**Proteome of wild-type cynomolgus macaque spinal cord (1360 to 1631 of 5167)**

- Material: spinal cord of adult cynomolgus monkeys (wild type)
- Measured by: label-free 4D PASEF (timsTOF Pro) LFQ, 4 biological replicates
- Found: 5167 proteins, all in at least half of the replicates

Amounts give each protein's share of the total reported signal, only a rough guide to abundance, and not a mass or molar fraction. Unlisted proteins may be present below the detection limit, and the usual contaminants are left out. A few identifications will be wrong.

gene	accession	protein	amount (ppm)
GPHN	A0A2K5TLW8	Gephyrin	59
STK24	A0A7N9D537	Serine/threonine kinase 24	59
GATM	Q4R806	Glycine amidinotransferase, mitochondrial	59
EIF3J	A0A2K5UTF1	Eukaryotic translation initiation factor 3 subunit J	59
ARHGAP44	A0A2K5V9X3	Rho GTPase activating protein 44	59
ACAN	A0A2K5UIB2	Aggrecan	59
CDV3	A0A2K5VEN5	CDV3 homolog	59
EGM_06264	A0A8J8YD74	Transgelin	59
EGM_01291	G7NXA1	Ubiquitin-fold modifier-conjugating enzyme 1	59
G7PL94	G7PL94	Elongation factor 1-beta	59
NUTF2	I7G6Q2	Nuclear transport factor 2	59
ALAD	Q60HH9	Delta-aminolevulinic acid dehydratase	59
PRKCG	Q4R4U2	Protein kinase C gamma type	59
RPL30	Q76KA2	Large ribosomal subunit protein eL30	59
NUMA1	A0A2K5W3U2	Nuclear mitotic apparatus protein 1	58
PSMC4	Q4R7L3	26S proteasome regulatory subunit 6B	58
EGM_10830	A0A2K5WFX9	Eukaryotic translation initiation factor 4 gamma 1	58
TMEM65	A0A7N9D9D7	Transmembrane protein 65	58
PRKAR2A	A0A2K5VVR4	Protein kinase cAMP-dependent type II regulatory subunit alpha	58
SCAMP1	A0A2K5WJX7	Secretory carrier-associated membrane protein	58
LRRC57	G7PB05	Leucine rich repeat containing 57	58
EGM_08273	G7PT48	Hepatocyte growth factor-regulated tyrosine kinase substrate	58
EGM_14212	G7P581	Wolframin	58
EGM_05034	A0A2K5UMP5	Beta-centractin	58
EGM_18350	G7PDX9	Xaa-Pro aminopeptidase 1	58
STK38L	A0A2K5USX8	Serine/threonine kinase 38 like	58
EGM_16672	G7PAD6	Actin-related protein 10	58
AGPAT4	Q4R581	1-acyl-sn-glycerol-3-phosphate acyltransferase delta	58
EGM_05253	G7PNN4	Transforming protein p21	58
ITGB2	A0A2K5U3H3	Integrin beta	57
GIT1	A0A2K5X493	GIT ArfGAP 1	57
CAMKV	A0A2K5USC0	CaM kinase like vesicle associated	57
STX1A	A0A2K5U4T9	Syntaxin 1A	57
EGM_05307	G7PNX8	cysteine--tRNA ligase	57
NDUFB5	Q4R4E0	NADH dehydrogenase [ubiquinone] 1 beta subcomplex subunit 5, mitochondrial	57
HOOK3	A0A2K5V974	Hook microtubule tethering protein 3	57
CLDND1	Q4R4Z3	Claudin domain-containing protein 1	57
XPO7	A0A2K5USA7	Exportin 7	57
ATP6V0C	A0A7N9IEM7	V-type proton ATPase proteolipid subunit	57
STOM	A0A2K5WET9	Stomatin	57
DNM1	A0A2K5UT36	dynamin GTPase	57
EGM_16983	A0A2K5V638	Eukaryotic translation initiation factor 5	57
EGM_00394	G7NWU9	t-SNARE coiled-coil homology domain-containing protein	57
CORO2B	A0A2K5USB8	Coronin	56
A0A2K5WWT3	A0A2K5WWT3	Brain cDNA, clone: QnpA-15907, similar to human non-POU domain containing, octamer-binding (NONO)	56
EGM_16376	G7P9N5	40S ribosomal protein S12	56
FAF2	A0A2K5WSW1	Fas associated factor family member 2	56
EGM_08011	A0A2K5VNW9	Phosphoinositide phospholipase C	56
CRK	A0A2K5X7X9	CRK proto-oncogene, adaptor protein	56
EGM_05923	A0A2K5WVL1	Hemopexin	56
NCOA7	G7P382	Nuclear receptor coactivator 7	56
AGK	A0A7N9CYS0	Acylglycerol kinase, mitochondrial	56
CORO1C	A0A2K5VJQ3	Coronin	56
EGM_12552	G7P298	Synaptobrevin-like protein YKT6	55
PIR	G7Q298	Pirin	55
A0A2K5WIW1	A0A2K5WIW1	Globin family profile domain-containing protein	55
EGM_12378	A0A2K5WSY0	Actin-related protein 2/3 complex subunit	55
SOGA3	A0A2K5VGI9	SOGA family member 3	55
UBXN1	A0A2K5VTT1	UBX domain protein 1	55
EGM_01117	A0A2K5UTH6	S100/CaBP-9k-type calcium binding subdomain domain-containing protein	55
HDLBP	Q4R868	High density lipoprotein binding protein	55
ARHGAP35	A0A2K5WUH7	Rho GTPase activating protein 35	55
EGM_06824	G7PRW5	Aldehyde dehydrogenase X, mitochondrial	55
MPRIP	A0A2K5WIL3	Myosin phosphatase Rho interacting protein	55
MGLL	A0A2K5V664	Monoglyceride lipase	55
TOM1L2	A0A2K5U1M1	Target of myb1 like 2 membrane trafficking protein	55
RCN2	A0A2K5UT22	Reticulocalbin 2	55
SEC23A	A0A2K5VWH3	Protein transport protein SEC23	55
USP31	A0A2K5TN99	Ubiquitin specific peptidase 31	55
EGM_13275	A0A2K5VB63	Acyl-coenzyme A thioesterase 13	55
PALS2	Q4R814	Protein associated with LIN7 2, MAGUK p55 family member	54
TRIM3	G7PQV8	Tripartite motif-containing protein 5	54
G7PP62	G7PP62	Aldehyde dehydrogenase	54
NIF3L1	G7PL60	NIF3-like protein 1	54
EGM_16979	G7PBP0	TNF receptor-associated factor	54
EGM_20170	G8F3Y8	Protein 4.1	54
ZYX	A0A2K5VL27	Zyxin	54
PTPRG	A0A2K5VKC3	protein-tyrosine-phosphatase	54
EGM_02470	A0A8J8YEB0	Crk-like protein	54
FKBP2	A0A7N9CR07	peptidylprolyl isomerase	54
ETFDH	A0A2K5UH34	Electron transfer flavoprotein-ubiquinone oxidoreductase	54
STK39	A0A7N9D853	non-specific serine/threonine protein kinase	54
BDH1	G7NYS2	3-hydroxybutyrate dehydrogenase 1	54
PSMD13	A0A7N9CPX0	26S proteasome non-ATPase regulatory subunit 13	53
ARPC5	A0A2K5W2F2	Actin-related protein 2/3 complex subunit 5	53
PRKRA	A0A7N9D9N2	Protein activator of interferon induced protein kinase EIF2AK2	53
PSMD9	G7PJ73	26S proteasome non-ATPase regulatory subunit 9	53
EGM_11431	A0A2K5UP50	NmrA-like family domain-containing protein 1	53
G7P6S4	G7P6S4	Macaca fascicularis brain cDNA clone: QbsB-10785, similar to human tetratricopeptide repeat domain 1 (TTC1), mRNA, RefSeq: NM_003314.1	53
EGM_08400	A0A2K5V6Q7	Trans-activated by hepatitis C virus core protein 1	53
ANXA3	G7P536	Annexin	53
PRKACA	A0A2K5UC31	cAMP-dependent protein kinase	53
NCKIPSD	G8F316	NCK interacting protein with SH3 domain	53
RAB4B	A0A2K5V7T2	Ras-related protein Rab-4	53
EGM_02194	A0A2K5X1D4	Kinesin-like protein	53
EGM_12850	G7P2F2	Tenascin	53
VPS4B	A0A2K5VZZ1	vesicle-fusing ATPase	53
MTX2	G7PKW8	Metaxin 2	53
SNRNP200	A0A2K5X4G2	U5 small nuclear ribonucleoprotein 200 kDa helicase	53
SMAP1	A0A2K5V2P1	Small ArfGAP 1	53
EGM_06623	G7PRE6	Aminotransferase class I/classII domain-containing protein	53
GRIPAP1	A0A2K5TZD7	GRIP1 associated protein 1	53
EGM_11605	A0A2K5X720	Rab GTPase-binding effector protein 2	53
RPL18	Q4R5H8	Large ribosomal subunit protein eL18	53
LIN7C	A0A2K5VUH7	Protein lin-7 homolog	53
COPG1	A0A7N9IH35	Coatomer subunit gamma	53
SORT1	A0A2K5VHG2	Sortilin 1	53
ORM1	A0A2K5WPR4	Orosomucoid 1	53
EGM_14741	A0A2K5TVQ0	Serine/threonine-protein kinase DCLK2	52
APP	P53601	Amyloid-beta precursor protein	52
EGM_10385	G7NXP8	NADH dehydrogenase [ubiquinone] 1 beta subcomplex subunit 4	52
NCEH1	A0A7N9CQQ3	Neutral cholesterol ester hydrolase 1	52
G7PT38	G7PT38	Charged multivesicular body protein 6	52
MAP6D1	A0A7N9CJ59	MAP6 domain containing 1	52
CPE	Q4R4M3	Carboxypeptidase E	52
A0A2K5VWY8	A0A2K5VWY8	Macaca fascicularis brain cDNA clone: QbsB-10735, similar to human GDP-mannose pyrophosphorylase A (GMPPA), transcriptvariant 1, mRNA, RefSeq: NM_013335.2	52
CUL1	A0A2K5WRY6	Cullin 1	52
RABGGTA	A0A2K5UCG8	Geranylgeranyl transferase type-2 subunit alpha	52
EPHX2	A0A2K5X1M1	Epoxide hydrolase 2	52
EIF2B1	Q4R4V8	Translation initiation factor eIF2B subunit alpha	52
VCPIP1	A0A2K5UVH7	ubiquitinyl hydrolase 1	52
G7PXH6	G7PXH6	RRM domain-containing protein	51
NIT1	A0A2K5TJX1	Nitrilase 1	51
PRPSAP2	G7PTT9	Phosphoribosyl pyrophosphate synthase-associated protein 2	51
ATP9A	A0A2K5TWQ4	Phospholipid-transporting ATPase	51
PRRC2A	A0A2K5X9D8	Proline rich coiled-coil 2A	51
APOD	Q8SPI0	Apolipoprotein D	51
TPM2	G7PS00	Tropomyosin 2	51
EIF3C	A0A2K5VX05	Eukaryotic translation initiation factor 3 subunit C	51
ENSA	A0A2K5TU80	Endosulfine alpha	51
CDS2	A0A2K5X708	Phosphatidate cytidylyltransferase	51
ATP1B3	A0A7N9IG65	Sodium/potassium-transporting ATPase subunit beta	50
PLEKHB1	G7PN72	Pleckstrin homology domain containing B1	50
EGM_08131	A0A7N9DGE4	Protein tweety homolog	50
C1orf198	A0A7N9D2E8	Chromosome 1 open reading frame 198	50
MCCC2	A0A2K5U7P9	methylcrotonoyl-CoA carboxylase	50
RPS9	G7PYS4	Small ribosomal subunit protein uS4	50
EGM_07988	G7PUZ5	Anion exchange protein	50
EGM_16134	A0A2K5TNJ4	Semaphorin-L	50
PRAF2	Q4R4I9	PRA1 family protein 2	50
AP1G1	A0A2K5WK22	AP-1 complex subunit gamma	50
EGM_14030	G7P369	Laminin subunit alpha-2	50
NPLOC4	A0A7N9CA96	NPL4 homolog, ubiquitin recognition factor	50
RGN	Q2PFX5	Regucalcin	50
EGM_15583	A0A2K5UX10	HTH La-type RNA-binding domain-containing protein	50
MINK1	A0A2K5VF50	Misshapen like kinase 1	50
EGM_19485	A0A2K5V3F8	Secretory carrier-associated membrane protein	50
SV2C	A0A2K5U5Q0	Synaptic vesicle glycoprotein 2C	50
EGM_15604	G7P6R7	ENTH domain-containing protein	49
MTAP	I7GJ70	S-methyl-5-thioadenosine phosphorylase	49
ABCE1	A0A2K5TSR5	ATP binding cassette subfamily E member 1	49
A0A2K5U244	A0A2K5U244	NECAP PHear domain-containing protein	49
MAP7D2	A0A7N9CXU5	MAP7 domain containing 2	49
EGM_18957	A0A2K5W1P9	MICOS complex subunit	49
SNX5	A0A2K5WXX6	Sorting nexin	49
COX4I1	A0A2K5WGK0	Cytochrome c oxidase subunit 4	49
EGM_19746	G8F339	glutathione transferase	49
RAB8B	A0A7N9D5G2	RAB8B, member RAS oncogene family	49
Q4R3X8	Q4R3X8	Testis cDNA clone: QtsA-13379, similar to human splicing factor proline/glutamine rich (polypyrimidinetract binding protein associated) (SFPQ)	49
SPARCL1	G7P5V6	SPARC-like protein 1	49
EGM_14859	G7P6N1	Long-chain-fatty-acid--CoA ligase	49
FKBP8	A0A2K5WHY4	peptidylprolyl isomerase	49
EGM_11916	G7Q1J5	IST1 homolog	49
LGALS3	A0A7N9CYL1	Galectin	49
ARHGAP5	A0A2K5X6Y5	Rho GTPase activating protein 5	49
PHYHIP	A0A2K5VPJ1	Phytanoyl-CoA 2-hydroxylase interacting protein	49
PSMD10	A0A2K5WPM7	Proteasome 26S subunit, non-ATPase 10	49
WBP2	Q95LK4	WW domain binding protein 2	48
MRPL39	A0A7N9ICV7	Mitochondrial ribosomal protein L39	48
CLU	A0A2K5VV99	Clusterin	48
TXNRD2	A0A2K5X630	thioredoxin-disulfide reductase	48
CCDC6	A0A2K5VSC8	Coiled-coil domain containing 6	48
PACSIN3	G7PQA2	Protein kinase C and casein kinase substrate in neurons 3	48
RGS7	A0A2K5UTS3	Regulator of G protein signaling 7	48
RPS6KA2	A0A2K5V2H0	Ribosomal protein S6 kinase	48
PAK3	A0A2K5X144	Serine/threonine-protein kinase PAK 3	48
ARL8A	A0A2K5UB79	ADP ribosylation factor like GTPase 8A	48
ITGA6	A0A2K5WLQ4	Integrin subunit alpha 6	48
GK	A0A2K5TMR9	glycerol kinase	48
DES	B3Y602	Desmin	48
EGM_09086	G7PYK4	Phosphatidylinositol-4-phosphate 5-kinase type-1 gamma	48
DYSF	A0A2K5V1R1	Dysferlin	48
UFD1	A0A2K5TNU3	Ubiquitin recognition factor in ER associated degradation 1	48
ACACA	A0A2K5VV80	Acetyl-CoA carboxylase 1	48
FUBP3	A0A7N9D5F2	Far upstream element binding protein 3	47
G7NUH5	G7NUH5	DZF domain-containing protein	47
EGM_15968	G7PBG2	Ubiquitin carboxyl-terminal hydrolase 8	47
EGM_12758	G7P1C2	Paraoxonase	47
NAE1	Q4R3L6	NEDD8-activating enzyme E1 regulatory subunit	47
RANGAP1	A0A2K5W265	Ran GTPase activating protein 1	47
EGM_10406	A0A2K5UWZ6	Family with sequence similarity 162 member A	47
PSMC6	A0A2K5W3V7	Proteasome 26S subunit, ATPase 6	47
TMEM63B	A0A7N9ICI8	Transmembrane protein 63B	47
FMN1	A0A2K5W3K0	Formin 1	47
A0A2K5X229	A0A2K5X229	Macaca fascicularis brain cDNA clone: QtrA-18666, similar to human peroxisomal D3,D2-enoyl-CoA isomerase (PECI), transcriptvariant 1, mRNA, RefSeq: NM_006117.2	47
RPL35A	P61272	Large ribosomal subunit protein eL33	47
PPP2R5E	A0A2K5TKQ9	Serine/threonine-protein phosphatase 2A 56 kDa regulatory subunit	47
EGM_05088	G7PMW8	Prothymosin alpha	47
SCP2	A0A2K5WYV5	Sterol carrier protein 2	47
EIF3L	G7PFE2	Eukaryotic translation initiation factor 3 subunit L	47
EGM_07306	G7PTA8	Rabaptin-5	47
PI4KA	A0A2K5TTB1	1-phosphatidylinositol 4-kinase	47
EGM_10838	G7NZ06	eIF-2B GDP-GTP exchange factor subunit epsilon	47
ABCF1	A0A2K5U733	ATP binding cassette subfamily F member 1	47
IP6K1	A0A2K5UBL4	mannose-1-phosphate guanylyltransferase	47
USP7	A0A2K5X2D8	Ubiquitin carboxyl-terminal hydrolase 7	46
EGM_19372	A0A8J8XUR2	Prefoldin subunit 3	46
EIF3B	A0A7N9IF55	Eukaryotic translation initiation factor 3 subunit B	46
CES1	A0A171P0Z2	Carboxylic ester hydrolase	46
SUPT5H	A0A2K5WQ61	Transcription elongation factor SPT5	46
EGM_09116	A0A7N9IB80	UBX domain-containing protein	46
RHOT1	A0A2K5WGU1	Mitochondrial Rho GTPase	46
RPL14	A0A7N9CNR9	Large ribosomal subunit protein eL14	46
MARK3	A0A2K5TVG8	non-specific serine/threonine protein kinase	46
ECHDC1	A0A2K5UN28	Ethylmalonyl-CoA decarboxylase 1	45
EGM_10673	A0A2K5V8W0	glutamine--tRNA ligase	45
A0A8J8YAW8	A0A8J8YAW8	Methyltransferase-like protein 21A	45
EGM_19885	A0A2K5W8X4	DnaJ-like protein subfamily C member 29	45
EGM_01231	G7NW99	Spectrin alpha, erythrocytic 1	45
PPIL1	A0A2K5WSL3	Peptidyl-prolyl cis-trans isomerase	45
EGM_12647	A0A8J8YF88	gamma-glutamylcyclotransferase	45
EGM_18558	G7Q282	Thymosin beta	45
MECP2	Q95LG8	Methyl-CpG-binding protein 2	45
EGM_20190	A0A2K5W2B7	Stearoyl-CoA desaturase 5	45
KCNJ10	G7NWC2	Potassium inwardly rectifying channel subfamily J member 10	45
TSN	A0A2K5VL45	Translin	45
ENAH	A0A7N9IH42	ENAH actin regulator	45
DUSP15	A0A2K5WAG0	Dual specificity phosphatase 15	45
SCARB2	A0A2K5X396	Scavenger receptor class B member 2	45
WASHC5	A0A2K5UU23	WASH complex subunit 5	45
A0A2K5X0C4	A0A2K5X0C4	Prolactin regulatory element-binding protein	45
GSTM1	Q9TSM5	Glutathione S-transferase Mu 1	45
ARCN1	A0A2K5UMK9	Coatomer subunit delta	45
NMT1	A0A7N9D0F8	Glycylpeptide N-tetradecanoyltransferase	45
AK2	A0A7N9CVL8	Adenylate kinase 2, mitochondrial	45
RPL13	A0A2K5UL98	60S ribosomal protein L13	45
CTNND1	A0A2K5UZR9	Catenin delta 1	45
PEF1	Q4R8F1	Penta-EF-hand domain containing 1	45
A0A2K5UV80	A0A2K5UV80	calcium/calmodulin-dependent protein kinase	45
TINF2	A0A7N9CXR0	Ubiquitin-like protein NEDD8	45
TOLLIP	I7GA11	Macaca fascicularis brain cDNA clone: QtrA-18709, similar to human toll interacting protein (TOLLIP), mRNA, RefSeq: NM_019009.2	44
EGM_19849	I7GM89	J domain-containing protein	44
EGM_18125	A0A8J8XQ22	RRM domain-containing protein	44
COPE	A0A2K5WQ35	Coatomer subunit epsilon	44
EIF4H	I7GB85	Eukaryotic translation initiation factor 4H	44
VASP	A0A7N9D013	Vasodilator stimulated phosphoprotein	44
SLC17A6	G8F4T4	Solute carrier family 17 member 6	44
MRAS	G7P033	Muscle RAS oncogene homolog	44
EGM_06240	G7PNU6	Zw10 kinetochore protein	44
SERPINC1	A0A2K5UYN7	Antithrombin-III	44
ATP5F1D	A0A2K5X1V2	ATP synthase F1 subunit delta	44
RABGAP1	A0A7N9C848	RAB GTPase activating protein 1	44
FGL2	A0A2K5WID3	Fibrinogen like 2	44
EGM_11670	G7Q0Z6	Renal carcinoma antigen NY-REN-31	44
CCDC88A	A0A2K5W520	Coiled-coil domain containing 88A	44
NID1	A0A7N9CR89	Nidogen 1	44
SH3GL3	A0A2K5WLR3	SH3 domain containing GRB2 like 3, endophilin A3	44
LZIC	A0A2K5WIK2	Leucine zipper and CTNNBIP1 domain containing	44
EGM_18608	A0A7N9CR82	Eukaryotic translation initiation factor 4C	44
EGM_07831	A0A7N9DBK5	Large ribosomal subunit protein uL14	44
EDF1	G7NZL7	Endothelial differentiation related factor 1	43
EGM_10566	A0A2K5UAM3	ADP-ribosylation factor	43
GSK3A	A0A2K5WS68	[tau protein] kinase	43
CENPV	A0A2K5X763	Centromere protein V	43
EGM_06479	G7PR41	Ectonucleoside triphosphate diphosphohydrolase 2	43
SELENOW	A0A7N9CDN8	Selenoprotein W	43
AK5	A0A2K5VF31	nucleoside-diphosphate kinase	43
MICOS13	Q2ACH7	MICOS complex subunit MIC13	43
EGM_00849	A0A8J8XS57	GCS light chain	43
RAB31	A0A2K5WP58	RAB31, member RAS oncogene family	43
G7PKS4	G7PKS4	Macaca fascicularis brain cDNA clone: QorA-10239, similar to human Sjogren syndrome antigen B (autoantigen La) (SSB), mRNA, RefSeq: NM_003142.2	43
EGM_08252	G7PT33	RING-type domain-containing protein	43